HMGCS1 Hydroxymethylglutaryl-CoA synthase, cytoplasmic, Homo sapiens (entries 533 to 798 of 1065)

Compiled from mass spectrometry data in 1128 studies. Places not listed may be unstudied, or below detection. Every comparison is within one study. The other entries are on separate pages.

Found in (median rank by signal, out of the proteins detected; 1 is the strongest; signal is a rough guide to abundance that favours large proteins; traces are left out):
- tumor [#2900 of 6200 (1 study)]
- RERF-LC-KJ cells [#2100 of 3300 (1 study)]
- N/TERT-1 keratinocytes [#3100 of 6900 (1 study)]
- TT cells [#3400 of 8100 (1 study)]
- NCI-H2030 cells [#2800 of 5600 (2 studies, 2700 to 2900)]
- KM12 cells [#2800 of 5500 (2 studies, 1700 to 3900)]
- brain [#2500 of 4500 (4 studies, 1700 to 4000)]
- MRC-5 cells [#2900 of 5900 (1 study)]
- skeletal muscle myotubes [#2300 of 3600 (1 study)]
- aortic smooth muscle cells [#2800 of 5300 (1 study)]
- NCI-H929 cells [#3500 of 8500 (1 study)]
- pancreatic tumor [#3500 of 8200 (2 studies, 3300 to 3800)]
- skin-derived mast cells [#2500 of 4100 (1 study)]
- bone marrow mesenchymal progenitor cells [#2300 of 3500 (1 study)]
- transplanted colon organoids [#2700 of 4700 (1 study)]
- lung microvascular endothelial cells [#2700 of 4600 (1 study)]
- induced hepatocytes [#3100 of 5900 (1 study)]
- Burkitt lymphoma tumor [#2800 of 4900 (1 study)]
- MIA PaCa-2 cells [#3000 of 5600 (8 studies, middle half 1800 to 3500)]
- medulloblastoma tumor [#3700 of 8300 (1 study)]
- CD34+ hematopoietic stem/progenitor cells [#3400 of 7000 (1 study)]
- temporal cortex [#2800 of 4800 (2 studies)]
- peripheral blood leukemia cells [#3100 of 5600 (3 studies, 2800 to 3300)]
- U-87 MG cells [#3600 of 7900 (2 studies, 2800 to 4400)]
- Panc-1 cells [#3300 of 6600 (5 studies, 920 to 3900)]
- kidney endothelial cells [#3800 of 8500 (1 study)]
- MD55A3 cells [#3600 of 7700 (1 study)]
- patient-derived tumoroids [#3300 of 6600 (1 study)]
- nasal epithelium ALI culture [#2700 of 4300 (1 study)]
- H441 cells [#3700 of 7700 (2 studies, 2900 to 4400)]
- lung tumor [#3400 of 6600 (3 studies, 2700 to 3500)]
- entorhinal cortex [#2900 of 4800 (1 study)]
- umbilical vein endothelial cells [#3200 of 5900 (3 studies, 1600 to 3500)]
- PSN1 cells [#4000 of 8900 (1 study)]
- ES-2 cells [#2900 of 4800 (1 study)]
- cultured adipocytes [#3300 of 6000 (1 study)]
- blood outgrowth endothelial cells [#3900 of 8300 (1 study)]
- cardiac endothelial cells [#3900 of 8400 (1 study)]
- white matter [#3100 of 5200 (2 studies, 2500 to 3700)]
- frontal cortex [#2700 of 3900 (4 studies, 1800 to 4600)]
- lung endothelial cells [#4000 of 8500 (1 study)]
- perirhinal cortex [#3100 of 4900 (1 study)]
- intermediate monocytes [#2800 of 4100 (1 study)]
- iPSC-derived macrophages [#3200 of 5300 (3 studies, 1600 to 3300)]
- pancreatic neuroendocrine neoplasm [#3800 of 7000 (1 study)]
- ovarian tumor [#3900 of 7300 (3 studies, 3400 to 4300)]
- tonsil [#3300 of 5000 (1 study)]
- low-grade serous ovarian carcinoma cell lines [#3400 of 5500 (1 study)]
- HFFF2 cells [#3800 of 6700 (1 study)]
- jejunal enterocytes [#3700 of 6200 (1 study)]
- MEG-01 cells [#4100 of 7400 (1 study)]
- BJ-5ta cells [#3800 of 6400 (1 study)]
- breast tumor [#3900 of 6700 (1 study)]
- hepatic stellate cells [#3900 of 6400 (1 study)]
- CA1 region of hippocampus [#3600 of 5300 (1 study)]
- RCC4 cells [#3900 of 6300 (1 study)]
- pleura [#3700 of 5500 (1 study)]
- OV231 cells [#4400 of 7200 (1 study)]
- jejunal mucosa [#4100 of 6400 (1 study)]
- endothelial colony forming cells [#4700 of 8300 (1 study)]
- kidney [#4200 of 6400 (1 study)]
- DKFZ-BT66 cells [#3900 of 5700 (1 study)]
- cancer-associated fibroblasts [#4300 of 6700 (2 studies, 3900 to 4800)]
- synovial membrane [#4400 of 7000 (1 study)]
- TIG-3 cells [#4700 of 6700 (1 study)]
- valve interstitial cells [#5300 of 7600 (1 study)]
- mobilized peripheral blood CD34+ cells [#5600 of 8300 (1 study)]

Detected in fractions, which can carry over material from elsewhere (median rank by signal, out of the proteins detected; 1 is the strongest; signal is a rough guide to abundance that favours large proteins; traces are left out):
- HEK293F cells, cytoplasm [#59 of 5700 (1 study)]
- Huh7 cells, culture medium [#46 of 1400 (1 study)]
- HCC4018 cells, culture medium [#72 of 1500 (1 study)]
- liver, RIPA-soluble fraction [#92 of 2200 (1 study)]
- liver, RIPA-insoluble fraction [#85 of 1600 (1 study)]
- HEK293 cells, cytosol [#140 of 3500 (1 study)]
- HEK293 cells, culture medium [#130 of 2500 (1 study)]
- HEK293F cells, cytosol [#140 of 2900 (1 study)]
- MIHA cells, extracellular vesicles [#150 of 1800 (1 study)]
- JEG-3 cells, extracellular vesicles (Homo sapiens with Zika virus) [#170 of 1600 (1 study)]
- MT-2 cells, culture medium (Homo sapiens with human T-lymphotropic virus 1) [#120 of 830 (1 study)]
- Expi293F cells, extracellular vesicles [#220 of 2900 (1 study)]
- NCI-H2081 cells, culture medium [#170 of 1400 (1 study)]
- LAPC-4 cells, extracellular vesicles [#340 of 5600 (1 study)]
- pancreatic cancer stem cells, culture medium [#180 of 1400 (1 study)]
- fetal cortex cerebroids, cellular CHAPS-soluble fraction [#250 of 2700 (1 study)]
- iPSC-derived motor neurons, synaptosomes [#280 of 3300 (1 study)]
- Huh7 cells, cytoplasm [#370 of 5700 (1 study)]
- BEAS-2B cells, cytoplasm [#300 of 3800 (1 study)]
- virions (Zaire ebolavirus with Homo sapiens) [#320 of 3300 (1 study)]
- pancreatic cancer cells, culture medium [#200 of 1300 (1 study)]
- myotubes, culture medium [#290 of 2500 (1 study)]
- K562 cells, NP-40-soluble fraction [#440 of 5400 (1 study)]
- JEG-3 cells, extracellular vesicles [#240 of 1600 (1 study)]
- glioblastoma cells, culture medium [#320 of 2300 (1 study)]
- MOLM-14 cells, extracellular vesicles [#360 of 2800 (1 study)]
- C91/PL cells, virions (Homo sapiens with Human T-lymphotropic virus 1) [#330 of 2100 (1 study)]
- HEK293 cells, soluble fraction [#480 of 4300 (1 study)]
- LS1034 cells, culture medium [#570 of 5700 (1 study)]
- KG-1a cells, SMA-resistant membranes [#390 of 2700 (1 study)]
- HBEC34-KT cells, culture medium [#280 of 1400 (1 study)]
- iPSC-derived cortical neurons, insoluble fraction [#440 of 3200 (1 study)]
- HEK293 cells, exported nanoparticle-condensate complexes [#450 of 2500 (1 study)]
- Man-13 embryonic stem cells, culture medium [#440 of 2300 (1 study)]
- fetal cortex cerebroids, insoluble extracellular matrix fraction [#480 of 2500 (1 study)]
- induced pluripotent stem cells, culture medium [#390 of 1600 (1 study)]
- HT-1197 cells, amyloid fraction [#380 of 1500 (1 study)]
- K562 cells, lysosomal insoluble fraction [#600 of 3600 (1 study)]
- kidney organoids, cellular fraction [#640 of 4100 (1 study)]
- fibroblasts, culture medium [#380 of 1300 (1 study)]
- vascular smooth muscle cells, extracellular vesicles [#660 of 3900 (1 study)]
- HCT116 cells, cytoplasm [#630 of 3200 (1 study)]
- MDA-MB-231 cells, culture medium [#600 of 3000 (1 study)]
- Jurkat cells, extracellular vesicles [#620 of 3100 (2 studies, 440 to 800)]
- fibroblasts, cytosol [#920 of 6100 (1 study)]
- Caco-2 cells, culture medium [#540 of 2100 (2 studies, 520 to 560)]
- HEK293T cells, microsomes [#960 of 6400 (1 study)]
- fibroblasts, cytosol (Homo sapiens with Murine respirovirus) [#950 of 5900 (1 study)]
- BLaER1 cells, chromatin [#870 of 4800 (1 study)]
- iPSC-derived astrocytes, extracellular vesicles [#770 of 3600 (1 study)]
- U937 cells, culture medium [#600 of 2100 (1 study)]
- HEK293F cells, sucrose cushion pellet [#590 of 2000 (1 study)]
- HEK293T cells, extracellular vesicles [#850 of 4200 (1 study)]
- IMR-90 cells, soluble fraction [#1100 of 7100 (1 study)]
- SU-DHL-5 cells, chromatin [#780 of 3400 (1 study)]
- fetal cortex cerebroids, soluble ECM fraction [#720 of 2800 (1 study)]
- iPSC-derived astrocytes, extracellular vesicles (Homo sapiens with JC polyomavirus) [#810 of 3600 (1 study)]
- colorectal cancer organoids, culture medium [#870 of 3700 (1 study)]
- iPSC-derived astrocytes, culture medium [#840 of 3100 (1 study)]
- kidney organoids, extracellular matrix [#900 of 3500 (1 study)]
- pancreatic cancer cell lines, cell surface [#970 of 3600 (1 study)]
- 16HBE14o- cells, microvesicles [#1000 of 3800 (1 study)]
- A549 cells, late endosomes (Homo sapiens with Influenza A virus) [#1500 of 7200 (1 study)]
- HEK293F cells, nucleus [#1200 of 5100 (1 study)]
- lung cancer cell lines, culture medium [#1200 of 4100 (1 study)]
- pancreatic cancer cell lines, culture medium [#1200 of 4100 (1 study)]
- IMR-90 cells, insoluble fraction [#1600 of 7300 (1 study)]
- colorectal cancer cell lines, culture medium [#1200 of 4100 (1 study)]
- cancer-associated fibroblasts, culture medium [#1200 of 4100 (1 study)]
- NB-EBC1 cells, plasma membrane [#1500 of 5000 (1 study)]
- A549 cells, early endosomes (Homo sapiens with Influenza A virus) [#1800 of 7400 (1 study)]

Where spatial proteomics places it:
- cytosol [U2OS cells, NCI-H1975 cells, Flp-In 293 cells, HEK293 cells, SGBS adipocytes, SGBS preadipocytes, THP-1 cells, iPSC-CMs, CFBE41o- cells]

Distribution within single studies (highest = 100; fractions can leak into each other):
- PC-3 cells 100, RERF-LC-KJ cells 15, ABC-1 cells 7
- HCC1937 cells 100, HCC1954 cells 70, HCC1569 cells 67, HCC1187 cells 65, down to SK-BR-3 cells 35
- HCC38 cells 100, SUM149PT cells 92, HCC1143 cells 87, MCF7 cells 67, down to MDA-MB-157 cells 52
- HCC1599 cells 100, HCC1937 cells 80, MDA-MB-453 cells 63, HCC2157 cells 61, down to MDA-MB-231 cells 38
- cortical neurons 100, neural progenitor cells 97, induced pluripotent stem cells 49
- liver sinusoidal endothelial cells 100, hepatocytes 82, hepatic stellate cells 8, Kupffer cells 2
- induced pluripotent stem cells 100, embryoid bodies 50, foreskin fibroblasts 14
- induced pluripotent stem cells 100, HT-29 cells 37, RKO cells 10
- embryonic stem cells 100, embryoid bodies 37, foreskin fibroblasts 24
- embryonic stem cells 100, embryoid bodies 28, foreskin fibroblasts 22
- SET-2 cells 100, KG-1 cells 79, MOLM-13 cells 75, KG-1a cells 57, down to OCI-AML5 cells 9
- SK-MEL-3 cells 100, SH-4 cells 85, SK-MEL-1 cells 52, G-361 cells 26, down to A375 cells 5
- COR-L24 cells 100, SU.86.86 cells 13, KYSE-270 cells 9, TT cells 5
- induced pluripotent stem cells 100, iPSC-derived endothelial cells 37, HUVEC 12
- fractions of trophectoderm stem cells: extracellular vesicles 100, whole 98
- Jurkat cells 100, CAL-33 cells 47, SK-N-AS cells 37, HEK293T cells 31
- U2OS cells 100, HEK293T cells 47, HCT116 cells 35, RPE1 cells 24
- Huh7 cells 100, Hep3B cells 30, PH5CH hepatocytes 17, HepG2 cells 15, down to SNU-387 cells 4
- Jurkat cells 100, A431 cells 86, SK-MEL-147 cells 79, MCF7 cells 41, down to SK-MEL-2 cells 11
- HPAC cells 100, Panc 10.05 cells 51, PANC-1 cells 11, MIA PaCa-2 cells 9, down to AsPC-1 cells 5
- GAMG cells 100, U2OS cells 58, K562 cells 48, A549 cells 36, down to RKO cells 1
- Huh7 cells 100, Hep3B cells 30, PH5CH cells 17, HepG2 cells 15, down to SNU-387 cells 4
- NCI-H1975 cells culture medium 100, NCI-H1437 cells culture medium 76, NCI-H23 cells culture medium 23
- NIH:OVCAR-3 cells 100, IGROV1 cells 47, JHOC-5 cells 44, CaOV3 cells 38, down to ES-2 cells 9
- fractions of neural stem cells: cytosol 100, whole 86, nucleus 23
- NOMO-1 cells 100, K562 cells 33, MOLM-16 cells 5
- MCF10A cells 100, BT-549 cells 85, MDA-MB-231 cells 49
- fractions of HEK293T cells: whole 100, microsomes 74, REEP5-positive ER membrane vesicles 53
- fractions of MDA-MB-231 cells: large extracellular vesicles 100, blebbisomes 75, small extracellular vesicles 72, motile vesicles 43

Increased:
- 22Rv1 prostate cancer cells vs benign RWPE-1 cells, both in MEM — human 22Rv1 prostate cancer cells vs human RWPE-1 benign prostate epithelial cells — 1.8x (n=3)
- A922500 (DGAT1 inhibitor, 72 h) vs untreated — human A375 melanoma cells — 1.9x (n=3)
- JNK-IN-8 (5 µM, 24 h) vs untreated — human A375 melanoma cells — 4.3x (n=3)
- gemcitabine plus JNK-IN-8 vs gemcitabine alone — human A375 melanoma cells — 3.7x (n=3)
- CR-1-31-B (10 nM, 36 h) vs DMSO — human A375 melanoma cells — 1.5x (n=4)
- CR-1-31-B (10 nM, 36 h) vs DMSO — BRAF-inhibitor-resistant human A375R melanoma cells selected with PLX4032 — 1.9x (n=4)
- BRAF-inhibitor-resistant A375R vs parental A375, both DMSO-treated — BRAF-inhibitor-resistant human A375R melanoma cells selected with PLX4032 vs human A375 melanoma cells — 1.7x (n=4)
- influenza A virus infection (18 h) vs mock — human A549 cells — 2.1x (n=3)
- PRDX6 knockdown vs control siRNA — human A549 lung carcinoma cells — 1.7x (n=3)
- adrenocortical tumour vs normal adrenal tissue — adrenal gland tissue from children — 7.1x (n=32)
- osteogenic induction for 14 days vs growth medium (day 0), mock control cells — human ASC/TERT1 adipose-derived mesenchymal stem cells carrying an empty vector — 2x (n=3)
- interferon-gamma vs untreated — immortalized fetal human astrocytes (SV40) — 1.6x (n=3)
- EBV infection (2 days) vs uninfected — primary B cells isolated from human peripheral blood and cultured — 8.5x (n=3)
- EBV infection (4 days) vs uninfected — primary B cells isolated from human peripheral blood and cultured — 4.7x (n=3)
- EBV infection (7 days) vs uninfected — primary B cells isolated from human peripheral blood and cultured — 4.2x (n=3)
- EBV infection (14 days) vs uninfected — primary B cells isolated from human peripheral blood and cultured — 2.9x (n=3)
- EBV infection (28 days) vs uninfected — primary B cells isolated from human peripheral blood and cultured — 2.6x (n=3)
- ML-792 (SUMOi) vs DMSO, 24 h after induction — chromatin fraction of human BLaER1 cells — 2.2x (n=3)
- 50 µM morphine (24 h) vs untreated — primary human brain microvascular endothelial cells grown in culture — 1.6x (n=3)
- 20 µM E2 vs untreated — human BT474 breast cancer cells — 1.9x (n=4)
- SARS-CoV-2 infection (24 h) vs mock — human Calu-3 cells — 1.8x (n=3)
- anti-CD3/CD28 activation (12 h) vs unstimulated — human CD4+ T cells isolated from peripheral blood — quantified only in CD4 12 h (n=3)
- 0.3 µM Compound X (18 h) vs DMSO vehicle — primary human intrahepatic cholangiocytes grown in culture — 2.4x (n=3)
- 1 µM Compound X (18 h) vs DMSO vehicle — primary human intrahepatic cholangiocytes grown in culture — 4.3x (n=3)
- 3 µM Compound X (18 h) vs DMSO vehicle — primary human intrahepatic cholangiocytes grown in culture — 4.9x (n=3)
- differentiated cells vs stem cells — differentiated epithelial cells of human colon organoids grown in vitro vs stem cells of human colon organoids grown in vitro — 1.9x (n=3)
- cortical organoids (IDMA medium) vs undifferentiated iPSCs — 10-week cortical organoids differentiated from human induced pluripotent stem cells vs human induced pluripotent stem cells (UCLiOO017-A-1 line) — 2x (n=3)
- Plasmax vs EMEM culture medium — human CRL-1620 brain cancer cells — 3.4x (n=3)
- covalent PIN1 inhibitor CL74 vs DMSO — cultured human cells — 1.4x (n=2)
- rosiglitazone vs solvent control — adipocytes differentiated in culture from stromal vascular fraction cells of human subcutaneous adipose tissue — 5.5x (n=7)
- toxic epidermal necrolysis vs healthy skin — pan-cytokeratin-positive keratinocytes laser-microdissected from FFPE skin biopsies of people — 2.9x (n=5)
- neoplastic parenchyma vs histologically healthy acinar parenchyma — microdissected parenchymal regions of pancreas from pancreatic ductal adenocarcinoma patients — 3.7x (n=9)
- chloroquine vs untreated — human Hap1 cells — 1.9x (n=2)
- Melissa officinalis extract (375 µg/ml, 48 h) vs vehicle control — human HCT116 colorectal carcinoma cells — 1.8x (n=3)
- BRG1 knockout after 8 months vs early time point — human HCT116 colorectal cancer cells — 2x (n=2)
- auxin-induced UPF1 depletion (15 h) vs DMSO — human HCT116 cells with auxin-inducible degron-tagged UPF1 — 1.6x (n=5)
- auxin-induced UPF1 depletion (18 h) vs DMSO — human HCT116 cells with auxin-inducible degron-tagged UPF1 — 1.6x (n=5)
- auxin-induced UPF1 depletion (24 h) vs DMSO — human HCT116 cells with auxin-inducible degron-tagged UPF1 — 2x (n=4)
- indisulam (24 h) vs DMSO — human HCT116 cells — 1.7x (n=6)
- CSC-enriched spheroids in serum-free 3D culture vs adherent parental cells in serum-containing medium — human HCT116 colorectal cancer cells — 6.8x (n=3)
- E326K GCase overexpression vs empty vector — human Flp-In T-REx HEK293 cells inducibly expressing V5-FLAG-tagged GCase or empty vector — 2x (n=2)
- L444P GCase overexpression vs empty vector — human Flp-In T-REx HEK293 cells inducibly expressing V5-FLAG-tagged GCase or empty vector — 1.5x (n=2)
- ATP5MG-tFT vs ILE-Deg-tFT expression — human HEK293 Flp-In T-REx cells — 1.6x (n=4)
- AOX expression in COX6B1 knockout vs COX6B1 knockout — human HEK293 cells — 1.5x (n=3)
- FBXO31 D334N vs wild-type FBXO31, both induced with Shield-1 for 12 h — FBXO31-knockout human HEK293T cells carrying Shield-1-inducible DD-FLAG-FBXO31 — 1.3x (n=3)
- MG132 vs DMSO in complete medium — human HEK293T cells — 2.6x (n=4)
- MG132 vs DMSO in cysteine-free medium — human HEK293T cells — 2.8x (n=4)
- HCMV infection (48 h) vs mock, in wild-type cells — human HFF-1 foreskin fibroblasts — 1.8x (n=4)
- HCMV infection (72 h) vs mock, in wild-type cells — human HFF-1 foreskin fibroblasts — 1.9x (n=4)
- LYN knockout vs wild type — secreted proteins in serum-free conditioned medium of human HS-5 bone marrow stromal cells — 3.4x (n=3)
- elesclomol with CuCl2 vs vehicle (DMSO) — human HT-1080 fibrosarcoma cells — 2x (n=3)
- RSL3 vs vehicle (DMSO) — human HT-1080 fibrosarcoma cells — 2x (n=3)
- 10 µM DUBTAC A1 (48 h) vs DMSO — human Huh7 cells — 1.7x (n=3)
- serum starvation (0.01% FBS, 1 day) vs complete medium — proliferative early-passage human IMR90 lung fibroblasts — 7.6x (n=3)
- iPSC 201B7 vs parental dermal fibroblasts — human induced pluripotent stem cells 201B7 vs human dermal fibroblasts HDF1388 in culture — 14x (n=3)
- ML792 (400 nM, 48 h) vs DMSO vehicle — human ChiPS4 induced pluripotent stem cells — 1.8x (n=4)
- lesional vs non-lesional skin of psoriasis patients — laser-microdissected inner epidermis (excluding stratum corneum) of human skin biopsies — 4.8x (n=8)
- lesional psoriasis skin vs healthy control skin — laser-microdissected inner epidermis (excluding stratum corneum) of human skin biopsies — 3.4x (n=8)
- Crohn's disease vs healthy control — intestinal biopsies (ileum or colon) from newly diagnosed, treatment-naive patients and healthy controls — 2.4x (n=67)
- passage 0 vs day 17 of differentiation — human induced pluripotent stem cells differentiated into keratinocytes in culture — 1.9x (n=5)
- pitavastatin (24 h) vs DMSO — human K029A melanoma cells — 1.4x (n=3)
- pitavastatin plus GGPP vs pitavastatin alone, in BRAF-inhibitor resistant cells — human K029A melanoma cells — 1.4x (n=3)
- CDS2 knockout vs control sgRNA — human K562 leukemia cells — 6.7x (n=4)
- ATP6V1E1 knockdown vs non-targeting control — lysosomes isolated by Lyso-IP from human K562 CRISPRi cells (total lysosomal extract) — 11x (n=3)
- 50 µM forskolin (24 h) vs ethanol solvent control — human KGN granulosa tumor cells — 2.2x (n=3)
- differentiation day 3 (72 h) vs proliferating myoblasts (day -1) — immortalized human KM155C25 skeletal muscle satellite cells — 2.4x (n=3)
- differentiation day 4 (96 h) vs proliferating myoblasts (day -1) — immortalized human KM155C25 skeletal muscle satellite cells — 3.8x (n=3)
- hepatocellular carcinoma vs intrahepatic cholangiocarcinoma on normal liver — fresh-frozen tumour tissue from patients with liver or bile duct cancers — 12x (n=6)
- 10 nM R1881 vs ethanol vehicle — human LNCaP cells grown in charcoal-stripped serum medium — 4.8x (n=3)
- squamous cell carcinoma vs adenocarcinoma — early-stage non-small cell lung cancer tumours — 1.7x (n=32)
- large cell neuroendocrine carcinoma vs adenocarcinoma — early-stage non-small cell lung cancer tumours — 1.8x (n=10)
- stimulation (anti-CD3/CD28, IL-12, IL-18, 18 h) vs IL-2 only — IL-2 expanded human MAIT cells isolated from blood and cultured — 2.5x (n=4)
- FGF2 (24 h) vs control — human MCF-7 breast cancer cells — 2.9x (n=3)
- FGF4 (24 h) vs control — human MCF-7 breast cancer cells — 2.7x (n=3)
- co-culture with neural progenitor cells vs spheroids alone — human MCF-7 breast cancer cells FACS-sorted from 3D spheroids — 1.6x (n=4)
- long-term estrogen-deprived (LTED) vs parental, both serum-starved and unstimulated — human MCF7 breast cancer cells — 5.1x (n=3)
- long-term estrogen-deprived (LTED) cells in their own estrogen-free medium vs parental cells in normal medium — human MCF7 breast cancer cells — 2.5x (n=3)
- long-term estrogen deprivation vs parental regular medium — human MCF7 breast cancer cells — 2.8x (n=3)
- palbociclib (7 days) vs DMSO, in serum-containing medium — human MDA-MB-231 breast cancer cells — 2.6x (n=2)
- POEA (24 h) vs water — human MUTZ-3-derived dendritic-like cells — 2.6x (n=3)
- IGF1 supplementation vs none, day 3 of differentiation — primary human myotubes differentiated in culture from skeletal muscle myoblasts in serum-free medium — 4.8x (n=4)
- IGF1 supplementation vs none, day 5 of differentiation — primary human myotubes differentiated in culture from skeletal muscle myoblasts in serum-free medium — 1.9x (n=4)
- IGF1 supplementation vs none, day 7 of differentiation — primary human myotubes differentiated in culture from skeletal muscle myoblasts in serum-free medium — 1.6x (n=4)
- day 10 vs day 1 of differentiation, without IGF1 — primary human myotubes differentiated in culture from skeletal muscle myoblasts in serum-free medium — 8.5x (n=4)
- day 10 vs day 1 of differentiation, with IGF1 — primary human myotubes differentiated in culture from skeletal muscle myoblasts in serum-free medium — 3.9x (n=4)
- SARS-CoV-2 infection (72 h) vs mock infection — primary human nasal epithelial cells differentiated at air-liquid interface — 1.8x (n=6)
- ALKAL2 (24 h) vs untreated — human NB1 neuroblastoma cells — 1.4x (n=2)
- CDS2 knockout vs control sgRNA — human NCI-H2030 lung cancer cells — 4x (n=4)
- neural progenitor cells vs pluripotent stem cells — neural progenitor cells differentiated from human induced pluripotent stem cells vs human induced pluripotent stem cells — 1.9x (n=6)
- radioresistant OE33R vs parental radiosensitive OE33P — human OE33 oesophageal adenocarcinoma cells — 2.4x (n=4)
- doxycycline-induced CDS2 knockout vs DMSO vehicle — human OMM2.5 uveal melanoma cells expressing Cas9 with a doxycycline-inducible CDS2 sgRNA — 2.2x (n=3)
- 3 nM carfilzomib (16 h) vs DMSO — human OPM2 multiple myeloma cells — 1.8x (n=3)
- JWJ-01-306 (5 days) vs DMSO — human pancreatic ductal adenocarcinoma cells — 2.5x (n=3)
- sotorasib plus JWJ-01-306 vs sotorasib alone (5 days) — human pancreatic ductal adenocarcinoma cells — 1.8x (n=3)
- day 59 duct-like organoids vs day 13 pancreatic progenitors — pancreatic cells differentiated in vitro from human embryonic stem cell line HUES8 — 2.2x (n=3)
- late-stage vs early-stage model — bioprinted 3D vascularized placenta barrier tissue models made from primary human trophoblasts and stroma cells — 1.9x (n=3)
- signet ring carcinoma cells vs non-cancerous epithelial cells — laser-microdissected cells from formalin-fixed prostate tissue of a patient with signet ring cell carcinoma — 12x (n=3)
- doxycycline-induced EWSR1-FLI1 knockdown vs untreated — human RD-ES Ewing sarcoma cells with doxycycline-inducible EWSR1-FLI1 shRNA — 2.9x (n=3)